Arfgap2, ADP-ribosylation factor GTPase-activating protein 2 in Rattus norvegicus [Q3MID3]

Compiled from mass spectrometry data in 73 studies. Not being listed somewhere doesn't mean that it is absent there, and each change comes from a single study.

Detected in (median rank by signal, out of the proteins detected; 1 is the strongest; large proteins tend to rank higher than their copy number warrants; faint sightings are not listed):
- INS-1E cells	no. 980 of 6300 (2 studies, 540 to 1400)
- heart primordium	no. 1000 of 7200 (1 study)
- primitive heart tube	no. 1100 of 7100 (1 study)
- bone marrow mesenchymal stromal cells	no. 1200 of 7300 (1 study)
- INS-1 832/13 cells	no. 810 of 3200 (1 study)
- INS-1 cells	no. 1100 of 5000 (1 study)
- C6 cells	no. 650 of 1300 (1 study)
- skeletal muscle	no. 1100 of 3400 (1 study)
- oligodendrocyte precursor cells	no. 1200 of 3400 (1 study)
- NR8383 cells	no. 1600 of 6000 (1 study)
- testis	no. 1600 of 5600 (1 study)
- astrocytes	no. 1300 of 3700 (1 study)
- liver	no. 1300 of 3300 (12 studies, middle half 1000 to 1400)
- nucleus accumbens	no. 1700 of 5900 (2 studies, 930 to 2400)
- heart ventricle	no. 1100 of 2100 (1 study)
- cardiomyocytes	no. 1500 of 4000 (3 studies, 1100 to 1700)
- lung	no. 1800 of 5100 (3 studies, 1300 to 2900)
- kidney	no. 1900 of 6200 (4 studies, 1400 to 2500)
- cultured neuronal cells	no. 2000 of 6300 (1 study)
- ovary	no. 1200 of 2400 (1 study)
- prostate	no. 1600 of 3900 (1 study)
- left atrium	no. 1900 of 5600 (1 study)
- spleen	no. 1300 of 2600 (1 study)
- right atrium	no. 1900 of 5700 (1 study)
- Sertoli cells	no. 1700 of 4400 (1 study)
- kidney tubules	no. 2100 of 5900 (1 study)
- glomerulus	no. 2100 of 6200 (1 study)
- medial prefrontal cortex	no. 1900 of 4500 (1 study)
- primary hepatocytes	no. 1300 of 2200 (1 study)
- spinal cord	no. 2300 of 6200 (3 studies, 2200 to 4300)
- left ventricle	no. 2200 of 5400 (1 study)
- cortical neurons	no. 1700 of 3300 (2 studies, 1300 to 2100)
- cardiac fibroblasts	no. 1600 of 2800 (1 study)
- PC12 cells	no. 1800 of 3600 (3 studies, 660 to 2200)
- cerebellum molecular layer	no. 2200 of 5100 (1 study)
- spermatocytes	no. 2000 of 4300 (1 study)
- heart	no. 2100 of 4500 (6 studies, 1000 to 2900)
- neurointermediate lobe of pituitary	no. 2700 of 7400 (2 studies, 2500 to 3000)
- frontal cortex	no. 2400 of 5800 (2 studies, 1800 to 3100)
- lateral septum	no. 2000 of 3800 (1 study)
- submandibular gland	no. 2200 of 4700 (1 study)
- right ventricle	no. 2400 of 5300 (1 study)
- heart left ventricle	no. 1900 of 3400 (3 studies, 1900 to 2200)
- spermatids	no. 2200 of 4200 (1 study)
- hippocampus	no. 2500 of 5600 (5 studies, 1700 to 2900)
- brain	no. 2600 of 5700 (2 studies, 2100 to 3100)
- cerebellar white matter	no. 2700 of 4900 (1 study)
- atrial cardiomyocytes	no. 2600 of 4400 (1 study)
- thymus	no. 2500 of 3800 (1 study)
- medial amygdala	no. 2700 of 4500 (1 study)

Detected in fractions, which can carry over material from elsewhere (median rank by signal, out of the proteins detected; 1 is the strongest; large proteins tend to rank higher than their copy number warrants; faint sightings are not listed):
- INS-1E cells, membranes	no. 850 of 9300 (1 study)
- frontal cortex, synaptosomes	no. 1600 of 6700 (1 study)

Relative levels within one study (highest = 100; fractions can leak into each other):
- liver 100, spleen 48, skeletal muscle 38, heart 37, down to testis 19
- fractions of INS-1E cells: membranes 100, whole 55, nucleus 19, cytoplasm 17

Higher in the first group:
- pork protein diet vs casein diet, in liver of male Sprague-Dawley rats: 1.5-fold (n=10)

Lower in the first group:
- angiotumoroid (tumor cells plus microvascular fragments) vs microvascular fragment spheroid, in angiotumoroids of primary rat breast tumor cells co-cultured with adipose-derived microvascular fragments in low-attachment culture vs spheroids of rat adipose-derived microvascular fragments grown in low-attachment culture: 1.5-fold (n=4)

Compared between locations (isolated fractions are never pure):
- cytoplasm vs total lysate, in Rattus norvegicus INS-1E cells: 3.9-fold lower (n=3)
- nucleus vs total lysate, in Rattus norvegicus INS-1E cells: 3-fold lower (n=3)
- liver vs brain, in Rattus norvegicus: 4.9-fold higher (n=8, technical repeats)
- testis vs liver, both fresh frozen, in Rattus norvegicus: 3.4-fold lower (n=4)

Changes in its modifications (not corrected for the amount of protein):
- S236 phosphorylation (Q3MID3): thapsigargin vs untreated, in differentiated rat L6 myotubes: quantified only in thapsigargin (n=4)
- S239 phosphorylation (Q3MID3): aripiprazole vs untreated, in differentiated rat L6 myotubes: 1.9-fold lower (n=4)
- S239 phosphorylation (Q3MID3): thapsigargin vs untreated, in differentiated rat L6 myotubes: 3.7-fold higher (n=4)
- S431 phosphorylation (Q3MID3): aripiprazole vs untreated, in differentiated rat L6 myotubes: 2.5-fold lower (n=4)